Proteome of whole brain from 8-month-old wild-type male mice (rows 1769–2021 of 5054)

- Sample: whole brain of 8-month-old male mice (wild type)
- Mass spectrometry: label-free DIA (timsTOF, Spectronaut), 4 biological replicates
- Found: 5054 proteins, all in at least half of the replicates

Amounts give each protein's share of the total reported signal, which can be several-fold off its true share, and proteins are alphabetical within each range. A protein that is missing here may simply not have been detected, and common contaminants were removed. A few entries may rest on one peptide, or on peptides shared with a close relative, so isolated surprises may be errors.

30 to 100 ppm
gene	accession
Abcb1a	P21447
Abce1	P61222
Abracl	Q4KML4
Acad8	Q9D7B6
Acin1	Q9JIX8
Acsf3	Q3URE1
Acsl3	Q9CZW4
Acss1	Q99NB1
Acss2	Q9QXG4
Acyp2	P56375
Ado	Q6PDY2
Agap3	Q8VHH5
Agfg1	Q8K2K6
Ahi1	Q8K3E5
Aip	O08915
Akr1b10	G5E895
Alg2	Q9DBE8
Ankfy1	Q810B6
Anxa11	P97384
Ap3m2	Q8R2R9
Aplp1	Q03157
Apoa4	P06728
Arcn1	Q5XJY5
Arfgef1	G3X9K3
Arhgap44	Q5SSM3
Arhgap5	P97393
Asl	Q91YI0
Atg3	Q9CPX6
Atl2	Q6PA06
Atp6v1g2	Q9WTT4
Atp9a	O70228
Bag5	Q8CI32
Banf1	O54962
Bckdha	Q3U3J1
Bles03	Q8VD62
Bpgm	P15327
Braf	P28028
Brsk1	Q5RJI5
Cacna1e	Q61290
Cacnb4	Q8R0S4
Cad	B2RQC6
Camk4	Q8BGR3
Capn5	O08688
Cavin1	O54724
Cc2d1a	Q8K1A6
Ccdc177	Q3UHB8
Cdh13	Q9WTR5
Cds2	Q99L43
Cenpv	Q9CXS4
Chd4	Q6PDQ2
Clmn	Q8C5W0
Clvs1	Q9D4C9
Cnpy2	Q9QXT0
Cntfr	O88507
Cops7a	Q9CZ04
Cox6a1	P43024
Cox7a2l	Q61387
Cox7c	P17665
Cpm	Q80V42
Cpne4	Q8BLR2
Cryl1	Q99KP3
Csnk2b	P67871
Cspg5	Q71M36
Cul2	Q9D4H8
Cyb5a	P56395
Cyb5r1	Q9DB73
Cyld	Q80TQ2
Cyria	Q8BHZ0
Dagla	Q6WQJ1
Dhodh	O35435
Dhx30	Q99PU8
Dnajc13	D4AFX7
Drg2	Q9QXB9
Dync1i2	Q3TPJ8
Dynll1	P63168
Edc4	G5E896
Eif1	P48024
Eif4e	P63073
Eloc	P83940
Elp1	Q7TT37
Emc1	Q8C7X2
Eml1	Q05BC3
Entpd2	O55026
Epn2	Q8CHU3
Erlin2	Q8BFZ9
Erp44	Q9D1Q6
Exoc2	Q9D4H1
Exoc6b	A6H5Z3
Fam136a	Q9CR98
Fbxl16	A2RT62
Fbxo41	Q6NS60
Fdxr	Q61578
Fis1	Q9CQ92
Fn3krp	Q8K274
Fnbp1	Q80TY0
Gabbr1	Q9WV18
Gabrb2	P63137
Galk1	Q9R0N0
Gclm	O09172
Gdpd1	Q9CRY7
Gpr37l1	Q99JG2
Gria3	Q9Z2W9
Grid2	Q61625
Gtf2i	Q9ESZ8
Gucy1a1	Q9ERL9
Hap1	O35668
Hcfc1	Q61191
Hpx	Q91X72
Hsd17b12	O70503
Hsd17b8	P50171
Hspb1	P14602
Impact	O55091
Inpp5a	Q7TNC9
Ipo4	Q8VI75
Itgav	P43406
Itgb1	P09055
Itpa	Q9D892
Jam3	Q9D8B7
Katnal1	Q8K0T4
Kcna4	Q61423
Kcnc3	Q63959
Kgd4	Q9CQX8
Kpna1	Q60960
Lrba	A0A0A6YXL6
Macrod1	Q922B1
Map1lc3a	Q91VR7
Map6d1	Q14BB9
Map7d2	A2AG50
Mblac2	Q8BL86
Me2	Q99KE1
Mecr	Q9DCS3
Mff	Q6PCP5
Mical3	Q8CJ19
Mink1	Q9JM52
Mpi	Q924M7
Mras	O08989
Mrpl12	Q9DB15
Mtmr9	Q9Z2D0
Nadk2	Q8C5H8
Nae1	Q8VBW6
Ndufa6	Q9CQZ5
Ndufv3	Q3U422
Nedd4l	A0A494B953
Nfu1	Q9QZ23
Nif3l1	Q9EQ80
Nisch	Q80TM9
Nit2	Q9JHW2
Nol3	Q9D1X0
Nomo1	Q6GQT9
Nt5c3a	Q9D020
Nup155	Q99P88
Nup93	Q8BJ71
Nutf2	P61971
Oxsr1	Q6P9R2
Pakap	O54931
Pam	P97467
Pcnp	Q6P8I4
Pcsk2	P21661
Pcyt2	A2ABY3
Pdpr	Q7TSQ8
Pef1	Q8BFY6
Pfdn5	Q9WU28
Pfdn6	Q03958
Pgrmc2	Q80UU9
Pik3r4	Q8VD65
Plcg1	Q62077
Plin3	Q9DBG5
Plxnb2	B2RXS4
Pnmal2	G3X9N3
Pnp	P23492
Ppif	Q99KR7
Ppm1f	Q8CGA0
Ppp2r5a	Q6PD03
Ppp6r2	Q8R3Q2
Prodh	Q9WU79
Psma3	O70435
Psmb7	P70195
Ptpn5	P54830
Rab35	Q6PHN9
Rab4a	P56371
Rasa3	Q60790
Rasgrf2	P70392
Rbm39	Q8VH51
Rimbp2	Q80U40
Rnf214	Q8BFU3
Rnmt	Q9D0L8
Rpl13a	P19253
Rpl19	P84099
Rpl24	Q8BP67
Rpl27	P61358
Rpl36	P47964
Rps10	P63325
Rps21	Q9CQR2
Rptor	Q8K4Q0
Rrbp1	Q99PL5
Rsu1	Q01730
Rufy2	Q8R4C2
Sacs	Q9JLC8
Sae1	Q9R1T2
Sarm1	Q6PDS3
Sarnp	Q9D1J3
Scn2b	Q56A07
Sdr39u1	Q5M8N4
Sec23ip	G3X928
Sf1	Q64213
Sf3a1	Q8K4Z5
Sgsm1	B2RQR5
Sh3kbp1	Q8R550
Slc25a25	A2ASZ8
Slc25a46	Q9CQS4
Slc27a1	Q60714
Smarcc2	Q3UID0
Smc1a	Q9CU62
Snx5	Q9D8U8
Snx6	Q6P8X1
Specc1	Q5SXY1
Srrt	Q99MR6
Supt5h	O55201
Syt12	Q920N7
Tagln	P37804
Tars3	Q8BLY2
Tcea1	P10711
Them4	Q3UUI3
Timm50	Q9D880
Tinagl1	Q99JR5
Tmed9	Q99KF1
Tmem30a	Q8VEK0
Tp53rkb	Q99PW4
Tpm4	Q6IRU2
Trappc8	A0A286YCX6
Tsfm	Q9CZR8
Tsg101	Q61187
Tuba8	Q9JJZ2
Tubg2	Q8VCK3
Uap1l1	Q3TW96
Uba3	Q8C878
Ube3a	O08759
Ubl4a	P21126
Ufd1	P70362
Vac14	Q80WQ2
Vamp1	Q62442
Vcam1	P29533
Vgf	Q0VGU4
Vps13d	B1ART1
Vps33a	Q9D2N9
Vps33b	P59016
Vps4a	Q8VEJ9
Vti1b	O88384
Wasf3	Q8VHI6
Washc4	Q3UMB9
Wnk1	P83741
Wrnip1	Q91XU0
Zfyve1	Q810J8